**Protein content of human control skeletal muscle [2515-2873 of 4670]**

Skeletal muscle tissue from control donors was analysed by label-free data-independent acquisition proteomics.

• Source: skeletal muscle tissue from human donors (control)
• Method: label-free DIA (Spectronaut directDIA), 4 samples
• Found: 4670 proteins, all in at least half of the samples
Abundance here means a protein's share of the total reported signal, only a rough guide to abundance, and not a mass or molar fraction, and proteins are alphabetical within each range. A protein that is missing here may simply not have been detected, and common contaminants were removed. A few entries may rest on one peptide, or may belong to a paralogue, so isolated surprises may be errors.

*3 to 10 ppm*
• AAMP, Angio-associated migratory cell protein [Q13685]
• ABCB10, ATP-binding cassette sub-family B member 10, mitochondrial [Q9NRK6]
• ABHD11, sn-1-specific diacylglycerol lipase ABHD11 [Q8NFV4]
• ACSF3, Malonate--CoA ligase ACSF3, mitochondrial [Q4G176]
• ACSL4, Long-chain-fatty-acid--CoA ligase 4 [O60488]
• ACTR1B, Beta-centractin [P42025]
• ACTR2, Actin-related protein 2 [P61160]
• ADD2, Beta-adducin [P35612]
• ADD3, Gamma-adducin [Q9UEY8]
• ADO, 2-aminoethanethiol dioxygenase [Q96SZ5]
• AGPAT2, 1-acyl-sn-glycerol-3-phosphate acyltransferase beta [O15120]
• AGPS, Alkyldihydroxyacetonephosphate synthase, peroxisomal [O00116]
• ALDH16A1, Aldehyde dehydrogenase family 16 member A1 [Q8IZ83]
• ALG11, GDP-Man:Man(3)GlcNAc(2)-PP-Dol alpha-1,2-mannosyltransferase [Q2TAA5]
• ANP32E, Acidic leucine-rich nuclear phosphoprotein 32 family member E [Q9BTT0]
• AP1G1, AP-1 complex subunit gamma-1 [O43747]
• AP2B1, AP-2 complex subunit beta [P63010]
• ARAF, Serine/threonine-protein kinase A-Raf [P10398]
• ARFGAP2, ADP-ribosylation factor GTPase-activating protein 2 [Q8N6H7]
• ARHGAP18, Rho GTPase-activating protein 18 [Q8N392]
• ARHGDIB, Rho GDP-dissociation inhibitor 2 [P52566]
• ARIH1, E3 ubiquitin-protein ligase ARIH1 [Q9Y4X5]
• ARL2, ADP-ribosylation factor-like protein 2 [P36404]
• ARPC1B, Actin-related protein 2/3 complex subunit 1B [O15143]
• ASPM, Abnormal spindle-like microcephaly-associated protein [Q8IZT6]
• ASPSCR1, Tether containing UBX domain for GLUT4 [Q9BZE9]
• ATE1, Arginyl-tRNA--protein transferase 1 [O95260]
• ATG7, Ubiquitin-like modifier-activating enzyme ATG7 [O95352]
• ATOX1, Copper transport protein ATOX1 [O00244]
• ATP13A1, Endoplasmic reticulum transmembrane helix translocase [Q9HD20]
• ATP2B2, Plasma membrane calcium-transporting ATPase 2 [Q01814]
• ATP6V1H, V-type proton ATPase subunit H [Q9UI12]
• AUP1, Lipid droplet-regulating VLDL assembly factor AUP1 [Q9Y679]
• BRWD3, Bromodomain and WD repeat-containing protein 3 [Q6RI45]
• BUB3, Mitotic checkpoint protein BUB3 [O43684]
• C8orf82, UPF0598 protein C8orf82 [Q6P1X6]
• CASP3, Caspase-3 [P42574]
• CBX3, Chromobox protein homolog 3 [Q13185]
• CCDC9B, Coiled-coil domain-containing protein 9B [Q6ZUT6]
• CDC34, Ubiquitin-conjugating enzyme E2 R1 [P49427]
• CDC5L, Cell division cycle 5-like protein [Q99459]
• CDK4, Cyclin-dependent kinase 4 [P11802]
• CGGBP1, CGG triplet repeat-binding protein 1 [Q9UFW8]
• CHID1, Chitinase domain-containing protein 1 [Q9BWS9]
• CHORDC1, Cysteine and histidine-rich domain-containing protein 1 [Q9UHD1]
• CKAP5, Cytoskeleton-associated protein 5 [Q14008]
• CLASP2, CLIP-associating protein 2 [O75122]
• CMAS, N-acylneuraminate cytidylyltransferase [Q8NFW8]
• COA3, Cytochrome c oxidase assembly factor 3 homolog, mitochondrial [Q9Y2R0]
• COG6, Conserved oligomeric Golgi complex subunit 6 [Q9Y2V7]
• COMTD1, Catechol O-methyltransferase domain-containing protein 1 [Q86VU5]
• COPE, Coatomer subunit epsilon [O14579]
• CPOX, Oxygen-dependent coproporphyrinogen-III oxidase, mitochondrial [P36551]
• CRLF3, Cytokine receptor-like factor 3 [Q8IUI8]
• CSK, Tyrosine-protein kinase CSK [P41240]
• CSNK1A1, Casein kinase I isoform alpha [P48729]
• CTNNA1, Catenin alpha-1 [P35221]
• CTNNB1, Catenin beta-1 [P35222]
• CYFIP1, Cytoplasmic FMR1-interacting protein 1 [Q7L576]
• DBN1, Drebrin [Q16643]
• DCAF11, DDB1- and CUL4-associated factor 11 [Q8TEB1]
• DCPS, m7GpppX diphosphatase [Q96C86]
• DDX23, Probable ATP-dependent RNA helicase DDX23 [Q9BUQ8]
• DDX60L, Probable ATP-dependent RNA helicase DDX60-like [Q5H9U9]
• DEFA1/DEFA3, Neutrophil defensin 1 [P59665]
• DENND2B, DENN domain-containing protein 2B [P78524]
• DHCR7, 7-dehydrocholesterol reductase [Q9UBM7]
• DNAJA1, DnaJ homolog subfamily A member 1 [P31689]
• DNAJB11, DnaJ homolog subfamily B member 11 [Q9UBS4]
• DNAJC19, Mitochondrial import inner membrane translocase subunit TIM14 [Q96DA6]
• DNAJC7, DnaJ homolog subfamily C member 7 [Q99615]
• DOCK4, Dedicator of cytokinesis protein 4 [Q8N1I0]
• DPP7, Dipeptidyl peptidase 2 [Q9UHL4]
• DTYMK, Thymidylate kinase [P23919]
• DYNC1LI1, Cytoplasmic dynein 1 light intermediate chain 1 [Q9Y6G9]
• ECM1, Extracellular matrix protein 1 [Q16610]
• EEA1, Early endosome antigen 1 [Q15075]
• EFL1, Elongation factor-like GTPase 1 [Q7Z2Z2]
• EFTUD2, 116 kDa U5 small nuclear ribonucleoprotein component [Q15029]
• EGLN1, Egl nine homolog 1 [Q9GZT9]
• ENPP4, Bis(5'-adenosyl)-triphosphatase ENPP4 [Q9Y6X5]
• ENSA, Alpha-endosulfine [O43768]
• EPB41L2, Band 4.1-like protein 2 [O43491]
• EPB41L3, Band 4.1-like protein 3 [Q9Y2J2]
• EPS15, Epidermal growth factor receptor substrate 15 [P42566]
• ERO1A, ERO1-like protein alpha [Q96HE7]
• F13B, Coagulation factor XIII B chain [P05160]
• F5, Coagulation factor V [P12259]
• FAM120B, Constitutive coactivator of peroxisome proliferator-activated receptor gamma [Q96EK7]
• FAM210B, Protein FAM210B, mitochondrial [Q96KR6]
• FAM98B, Protein FAM98B [Q52LJ0]
• FBL, rRNA 2'-O-methyltransferase fibrillarin [P22087]
• FBXO42, F-box only protein 42 [Q6P3S6]
• FLAD1, FAD synthase [Q8NFF5]
• FN3KRP, Ketosamine-3-kinase [Q9HA64]
• FNTB, Protein farnesyltransferase subunit beta [P49356]
• FUS, RNA-binding protein FUS [P35637]
• GAR1, H/ACA ribonucleoprotein complex subunit 1 [Q9NY12]
• GBP2, Guanylate-binding protein 2 [P32456]
• GET4, Golgi to ER traffic protein 4 homolog [Q7L5D6]
• GGPS1, Geranylgeranyl pyrophosphate synthase [O95749]
• GOLT1B, Vesicle transport protein GOT1B [Q9Y3E0]
• GP1BB, Platelet glycoprotein Ib beta chain [P13224]
• GPAT3, Glycerol-3-phosphate acyltransferase 3 [Q53EU6]
• GPC6, Glypican-6 [Q9Y625]
• GSK3B, Glycogen synthase kinase-3 beta [P49841]
• GTPBP1, GTP-binding protein 1 [O00178]
• GUK1, Guanylate kinase [Q16774]
• HDGFL3, Hepatoma-derived growth factor-related protein 3 [Q9Y3E1]
• HECTD1, E3 ubiquitin-protein ligase HECTD1 [Q9ULT8]
• HECTD4, Probable E3 ubiquitin-protein ligase HECTD4 [Q9Y4D8]
• HIF1AN, Hypoxia-inducible factor 1-alpha inhibitor [Q9NWT6]
• HMOX1, Heme oxygenase 1 [P09601]
• HNRNPF, Heterogeneous nuclear ribonucleoprotein F [P52597]
• HRAS, GTPase HRas [P01112]
• HSDL1, Inactive hydroxysteroid dehydrogenase-like protein 1 [Q3SXM5]
• HUWE1, E3 ubiquitin-protein ligase HUWE1 [Q7Z6Z7]
• ICAM1, Intercellular adhesion molecule 1 [P05362]
• IGFBP7, Insulin-like growth factor-binding protein 7 [Q16270]
• IGHV3-43, Immunoglobulin heavy variable 3-43 [A0A0B4J1X8]
• IK, Protein Red [Q13123]
• INPP1, Inositol polyphosphate 1-phosphatase [P49441]
• IPO9, Importin-9 [Q96P70]
• ISYNA1, Inositol-3-phosphate synthase 1 [Q9NPH2]
• ITGAL, Integrin alpha-L [P20701]
• JMJD6, Bifunctional arginine demethylase and lysyl-hydroxylase JMJD6 [Q6NYC1]
• KCNIP1, A-type potassium channel modulatory protein KCNIP1 [Q9NZI2]
• KHDRBS1, KH domain-containing, RNA-binding, signal transduction-associated protein 1 [Q07666]
• KHSRP, Far upstream element-binding protein 2 [Q92945]
• KIF1A, Kinesin-like protein KIF1A [Q12756]
• KLHL22, Kelch-like protein 22 [Q53GT1]
• KTN1, Kinectin [Q86UP2]
• KYAT1, Kynurenine--oxoglutarate transaminase 1 [Q16773]
• L3HYPDH, Trans-3-hydroxy-L-proline dehydratase [Q96EM0]
• LAMTOR1, Ragulator complex protein LAMTOR1 [Q6IAA8]
• LARP1, La-related protein 1 [Q6PKG0]
• LCLAT1, Lysocardiolipin acyltransferase 1 [Q6UWP7]
• LGALS3, Galectin-3 [P17931]
• LGR4, Leucine-rich repeat-containing G-protein coupled receptor 4 [Q9BXB1]
• LIPE, Hormone-sensitive lipase [Q05469]
• LNPEP, Leucyl-cystinyl aminopeptidase [Q9UIQ6]
• LRCH3, DISP complex protein LRCH3 [Q96II8]
• LRP1, Prolow-density lipoprotein receptor-related protein 1 [Q07954]
• LRRC8A, Volume-regulated anion channel subunit LRRC8A [Q8IWT6]
• LSM3, U6 snRNA-associated Sm-like protein LSm3 [P62310]
• MAGED2, Melanoma-associated antigen D2 [Q9UNF1]
• MAP1S, Microtubule-associated protein 1S [Q66K74]
• MAP7D1, MAP7 domain-containing protein 1 [Q3KQU3]
• MARCHF5, E3 ubiquitin-protein ligase MARCHF5 [Q9NX47]
• MARCKS, Myristoylated alanine-rich C-kinase substrate [P29966]
• MBLAC2, Acyl-coenzyme A thioesterase MBLAC2 [Q68D91]
• MCEE, Methylmalonyl-CoA epimerase, mitochondrial [Q96PE7]
• MDP1, Magnesium-dependent phosphatase 1 [Q86V88]
• ME3, NADP-dependent malic enzyme, mitochondrial [Q16798]
• Mgu, Uroporphyrinogen-III synthase [P10746]
• MICOS13, MICOS complex subunit MIC13 [Q5XKP0]
• MICU2, Calcium uptake protein 2, mitochondrial [Q8IYU8]
• MINDY3, Ubiquitin carboxyl-terminal hydrolase MINDY-3 [Q9H8M7]
• MIPEP, Mitochondrial intermediate peptidase [Q99797]
• MKRN2, E3 ubiquitin-protein ligase makorin-2 [Q9H000]
• MLF2, Myeloid leukemia factor 2 [Q15773]
• MME, Neprilysin [P08473]
• MOB2, MOB kinase activator 2 [Q70IA6]
• MOCS2, Molybdopterin synthase catalytic subunit [O96007]
• MPP3, MAGUK p55 subfamily member 3 [Q13368]
• MRI1, Methylthioribose-1-phosphate isomerase [Q9BV20]
• MRPL2, Large ribosomal subunit protein uL2m [Q5T653]
• MRPL3, Large ribosomal subunit protein uL3m [P09001]
• MRPL39, Large ribosomal subunit protein mL39 [Q9NYK5]
• MRPL48, Large ribosomal subunit protein mL48 [Q96GC5]
• MRPS11, Small ribosomal subunit protein uS11m [P82912]
• MRPS15, Small ribosomal subunit protein uS15m [P82914]
• MRPS27, Small ribosomal subunit protein mS27 [Q92552]
• MRPS6, Small ribosomal subunit protein bS6m [P82932]
• MRPS7, Small ribosomal subunit protein uS7m [Q9Y2R9]
• MTHFS, 5-formyltetrahydrofolate cyclo-ligase [P49914]
• MUL1, Mitochondrial ubiquitin ligase activator of NFKB 1 [Q969V5]
• MYG1, MYG1 exonuclease [Q9HB07]
• MYORG, Myogenesis-regulating glycosidase [Q6NSJ0]
• NAPG, Gamma-soluble NSF attachment protein [Q99747]
• NBAS, NBAS subunit of NRZ tethering complex [A2RRP1]
• NCKAP1, Nck-associated protein 1 [Q9Y2A7]
• NCLN, BOS complex subunit NCLN [Q969V3]
• NDUFAF7, Protein arginine methyltransferase NDUFAF7, mitochondrial [Q7L592]
• NEDD4, E3 ubiquitin-protein ligase NEDD4 [P46934]
• NEK9, Serine/threonine-protein kinase Nek9 [Q8TD19]
• NEMF, Ribosome quality control complex subunit NEMF [O60524]
• NIPSNAP3A, Protein NipSnap homolog 3A [Q9UFN0]
• NLN, Neurolysin, mitochondrial [Q9BYT8]
• NMT1, Glycylpeptide N-tetradecanoyltransferase 1 [P30419]
• NOP16, Nucleolar protein 16 [Q9Y3C1]
• NRK, Nik-related protein kinase [Q7Z2Y5]
• NUB1, NEDD8 ultimate buster 1 [Q9Y5A7]
• NUDT12, NAD-capped RNA hydrolase NUDT12 [Q9BQG2]
• NUDT21, Cleavage and polyadenylation specificity factor subunit 5 [O43809]
• NUP107, Nuclear pore complex protein Nup107 [P57740]
• NUP133, Nuclear pore complex protein Nup133 [Q8WUM0]
• NUP43, Nucleoporin Nup43 [Q8NFH3]
• NUP98, Nuclear pore complex protein Nup98-Nup96 [P52948]
• OGT, UDP-N-acetylglucosamine--peptide N-acetylglucosaminyltransferase 110 kDa subunit [O15294]
• OPTN, Optineurin [Q96CV9]
• OSBPL10, Oxysterol-binding protein-related protein 10 [Q9BXB5]
• OSBPL9, Oxysterol-binding protein-related protein 9 [Q96SU4]
• OXA1L, Mitochondrial inner membrane protein OXA1L [Q15070]
• PACS2, Phosphofurin acidic cluster sorting protein 2 [Q86VP3]
• PALM2AKAP2, PALM2-AKAP2 fusion protein [Q9Y2D5]
• PCNP, PEST proteolytic signal-containing nuclear protein [Q8WW12]
• PCYT1A, Choline-phosphate cytidylyltransferase A [P49585]
• PDCD4, Programmed cell death protein 4 [Q53EL6]
• PDCL3, Phosducin-like protein 3 [Q9H2J4]
• PDF, Peptide deformylase, mitochondrial [Q9HBH1]
• PHGDH, D-3-phosphoglycerate dehydrogenase [O43175]
• PIGK, GPI-anchor transamidase [Q92643]
• PIGT, GPI-anchor transamidase component PIGT [Q969N2]
• PITRM1, Presequence protease, mitochondrial [Q5JRX3]
• PLA2G4C, Cytosolic phospholipase A2 gamma [Q9UP65]
• PLCD3, 1-phosphatidylinositol 4,5-bisphosphate phosphodiesterase delta-3 [Q8N3E9]
• PLCL2, Inactive phospholipase C-like protein 2 [Q9UPR0]
• PLD3, 5'-3' exonuclease PLD3 [Q8IV08]
• PLK4, Serine/threonine-protein kinase PLK4 [O00444]
• PLPP7, Inactive phospholipid phosphatase 7 [Q8NBV4]
• PLXDC2, Plexin domain-containing protein 2 [Q6UX71]
• PM20D2, Xaa-Arg dipeptidase [Q8IYS1]
• POR, NADPH--cytochrome P450 reductase [P16435]
• PPIE, Peptidyl-prolyl cis-trans isomerase E [Q9UNP9]
• PPP1R3D, Protein phosphatase 1 regulatory subunit 3D [O95685]
• PPP6R3, Serine/threonine-protein phosphatase 6 regulatory subunit 3 [Q5H9R7]
• PRKAA1, 5'-AMP-activated protein kinase catalytic subunit alpha-1 [Q13131]
• PROCR, Endothelial protein C receptor [Q9UNN8]
• PRPF19, Pre-mRNA-processing factor 19 [Q9UMS4]
• PRPF8, Pre-mRNA-processing-splicing factor 8 [Q6P2Q9]
• PTBP2, Polypyrimidine tract-binding protein 2 [Q9UKA9]
• PTDSS2, Phosphatidylserine synthase 2 [Q9BVG9]
• PTGIS, Prostacyclin synthase [Q16647]
• PTP4A3, Protein tyrosine phosphatase type IVA 3 [O75365]
• PTPMT1, Phosphatidylglycerophosphatase and protein-tyrosine phosphatase 1 [Q8WUK0]
• PTPN1, Tyrosine-protein phosphatase non-receptor type 1 [P18031]
• PTPN23, Tyrosine-protein phosphatase non-receptor type 23 [Q9H3S7]
• PTPRZ1, Receptor-type tyrosine-protein phosphatase zeta [P23471]
• PUF60, Poly(U)-binding-splicing factor PUF60 [Q9UHX1]
• PXK, PX domain-containing protein kinase-like protein [Q7Z7A4]
• PYGL, Glycogen phosphorylase, liver form [P06737]
• RABGEF1, Rab5 GDP/GTP exchange factor [Q9UJ41]
• RAP2B, Ras-related protein Rap-2b [P61225]
• RAP2C, Ras-related protein Rap-2c [Q9Y3L5]
• RBBP7, Histone-binding protein RBBP7 [Q16576]
• RBM3, RNA-binding protein 3 [P98179]
• RBM39, RNA-binding protein 39 [Q14498]
• RCC1, Regulator of chromosome condensation [P18754]
• RCSD1, CapZ-interacting protein [Q6JBY9]
• RDH11, Retinol dehydrogenase 11 [Q8TC12]
• RDH13, Retinol dehydrogenase 13 [Q8NBN7]
• RELA, Transcription factor p65 [Q04206]
• RENBP, N-acylglucosamine 2-epimerase [P51606]
• RETREG3, Reticulophagy regulator 3 [Q86VR2]
• RHEB, GTP-binding protein Rheb [Q15382]
• RHOT1, Mitochondrial Rho GTPase 1 [Q8IXI2]
• RIC8A, Chaperone Ric-8A [Q9NPQ8]
• RPP25L, Ribonuclease P protein subunit p25-like protein [Q8N5L8]
• RPS6KB1, Ribosomal protein S6 kinase beta-1 [P23443]
• RRAGB, Ras-related GTP-binding protein B [Q5VZM2]
• RRAGC, Ras-related GTP-binding protein C [Q9HB90]
• RRM2, Ribonucleoside-diphosphate reductase subunit M2 [P31350]
• RYR1, Ryanodine receptor 1 [P21817]
• SAMD4A, Protein Smaug homolog 1 [Q9UPU9]
• SARDH, Sarcosine dehydrogenase, mitochondrial [Q9UL12]
• SCAMP4, Secretory carrier-associated membrane protein 4 [Q969E2]
• SCFD2, Sec1 family domain-containing protein 2 [Q8WU76]
• SEC13, Protein SEC13 homolog [P55735]
• SEC24C, Protein transport protein Sec24C [P53992]
• SEC62, Translocation protein SEC62 [Q99442]
• SELENOO, Protein adenylyltransferase SelO, mitochondrial [Q9BVL4]
• SELENOP, Selenoprotein P [P49908]
• SEMA3C, Semaphorin-3C [Q99985]
• SEPTIN10, Septin-10 [Q9P0V9]
• SEPTIN8, Septin-8 [Q92599]
• SERPINA10, Protein Z-dependent protease inhibitor [Q9UK55]
• SF1, Splicing factor 1 [Q15637]
• SF3A1, Splicing factor 3A subunit 1 [Q15459]
• SF3B2, Splicing factor 3B subunit 2 [Q13435]
• SKIC2, Superkiller complex protein 2 [Q15477]
• SKIC3, Superkiller complex protein 3 [Q6PGP7]
• SLC12A2, Solute carrier family 12 member 2 [P55011]
• SLC35A4, SLC35A4 upstream open reading frame protein [L0R6Q1]
• SLC41A3, Solute carrier family 41 member 3 [Q96GZ6]
• SLFN5, Schlafen family member 5 [Q08AF3]
• SNRPA1, U2 small nuclear ribonucleoprotein A' [P09661]
• SNX17, Sorting nexin-17 [Q15036]
• SNX6, Sorting nexin-6 [Q9UNH7]
• SORBS3, Vinexin [O60504]
• SPAG7, Sperm-associated antigen 7 [O75391]
• SPPL2A, Signal peptide peptidase-like 2A [Q8TCT8]
• SRP54, Signal recognition particle subunit SRP54 [P61011]
• SRP68, Signal recognition particle subunit SRP68 [Q9UHB9]
• SRPRA, Signal recognition particle receptor subunit alpha [P08240]
• STAT1, Signal transducer and activator of transcription 1-alpha/beta [P42224]
• STAU2, Double-stranded RNA-binding protein Staufen homolog 2 [Q9NUL3]
• STK24, Serine/threonine-protein kinase 24 [Q9Y6E0]
• STK38, Serine/threonine-protein kinase 38 [Q15208]
• STK38L, Serine/threonine-protein kinase 38-like [Q9Y2H1]
• STMN1, Stathmin [P16949]
• STRIP1, Striatin-interacting protein 1 [Q5VSL9]
• SUMO1, Small ubiquitin-related modifier 1 [P63165]
• SUPV3L1, ATP-dependent RNA helicase SUPV3L1, mitochondrial [Q8IYB8]
• SVOP, Synaptic vesicle 2-related protein [Q8N4V2]
• TATDN3, Deoxyribonuclease TATDN3 [Q17R31]
• TBC1D2B, TBC1 domain family member 2B [Q9UPU7]
• TBRG4, FAST kinase domain-containing protein 4 [Q969Z0]
• THNSL1, Threonine synthase-like 1 [Q8IYQ7]
• THTPA, Thiamine-triphosphatase [Q9BU02]
• TJP1, Tight junction protein 1 [Q07157]
• TM9SF2, Transmembrane 9 superfamily member 2 [Q99805]
• TMED4, Transmembrane emp24 domain-containing protein 4 [Q7Z7H5]
• TMEM126B, Complex I assembly factor TMEM126B, mitochondrial [Q8IUX1]
• TMEM164, Transmembrane protein 164 [Q5U3C3]
• TMEM245, Transmembrane protein 245 [Q9H330]
• TMEM41A, Transmembrane protein 41A [Q96HV5]
• TMSB4X, Thymosin beta-4 [P62328]
• TOMM34, Mitochondrial import receptor subunit TOM34 [Q15785]
• TP53RK, EKC/KEOPS complex subunit TP53RK [Q96S44]
• TPD52L1, Tumor protein D53 [Q16890]
• TPMT, Thiopurine S-methyltransferase [P51580]
• TRA2A, Transformer-2 protein homolog alpha [Q13595]
• TRAPPC10, Trafficking protein particle complex subunit 10 [P48553]
• TRIM28, Transcription intermediary factor 1-beta [Q13263]
• TRPT1, tRNA 2'-phosphotransferase 1 [Q86TN4]
• TTC7B, Tetratricopeptide repeat protein 7B [Q86TV6]
• TUBG1, Tubulin gamma-1 chain [P23258]
• U2AF1, Splicing factor U2AF 35 kDa subunit [Q01081]
• UBA2, SUMO-activating enzyme subunit 2 [Q9UBT2]
• UBA5, Ubiquitin-like modifier-activating enzyme 5 [Q9GZZ9]
• UBAP2, Ubiquitin-associated protein 2 [Q5T6F2]
• UBE2E3, Ubiquitin-conjugating enzyme E2 E3 [Q969T4]
• UBE2F, NEDD8-conjugating enzyme UBE2F [Q969M7]
• UBE2Z, Ubiquitin-conjugating enzyme E2 Z [Q9H832]
• UBR4, E3 ubiquitin-protein ligase UBR4 [Q5T4S7]
• UGDH, UDP-glucose 6-dehydrogenase [O60701]
• UPF1, Regulator of nonsense transcripts 1 [Q92900]
• URGCP, Up-regulator of cell proliferation [Q8TCY9]
• USP10, Ubiquitin carboxyl-terminal hydrolase 10 [Q14694]
• USP13, Ubiquitin carboxyl-terminal hydrolase 13 [Q92995]
• VAMP3, Vesicle-associated membrane protein 3 [Q15836]
• VAMP7, Vesicle-associated membrane protein 7 [P51809]
• VPS13A, Intermembrane lipid transfer protein VPS13A [Q96RL7]
• VPS13C, Intermembrane lipid transfer protein VPS13C [Q709C8]
• VPS33A, Vacuolar protein sorting-associated protein 33A [Q96AX1]
• VPS36, Vacuolar protein-sorting-associated protein 36 [Q86VN1]
• VPS51, Vacuolar protein sorting-associated protein 51 homolog [Q9UID3]
• VWA5B2, von Willebrand factor A domain-containing protein 5B2 [Q8N398]
• VWA8, von Willebrand factor A domain-containing protein 8 [A3KMH1]
• WASH3P/WASH2P, Putative WAS protein family homolog 3 [C4AMC7]
• WDR44, WD repeat-containing protein 44 [Q5JSH3]
• WNK2, Serine/threonine-protein kinase WNK2 [Q9Y3S1]
• WWP1, NEDD4-like E3 ubiquitin-protein ligase WWP1 [Q9H0M0]
• XPO4, Exportin-4 [Q9C0E2]
• YIPF1, Protein YIPF1 [Q9Y548]
• ZC3H15, Zinc finger CCCH domain-containing protein 15 [Q8WU90]
• ZER1, Protein zer-1 homolog [Q7Z7L7]
• ZYG11B, Protein zyg-11 homolog B [Q9C0D3]